**Os02g0130000 (Os02g0130000 protein), Oryza sativa [A0A0P0VEI3]**

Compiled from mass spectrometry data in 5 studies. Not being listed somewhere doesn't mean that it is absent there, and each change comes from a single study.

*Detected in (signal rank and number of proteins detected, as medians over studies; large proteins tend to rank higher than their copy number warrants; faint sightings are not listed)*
• seedling — no. 1300 of 4200 (1 study)
• cultured cells — no. 950 of 1900 (1 study)
• leaf — no. 2400 of 6800 (2 studies, 2300 to 2500)
• seed — no. 2900 of 6000 (1 study)

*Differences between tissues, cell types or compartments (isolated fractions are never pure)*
• seed vs leaf [Oryza sativa]: 5.2-fold higher (n=3)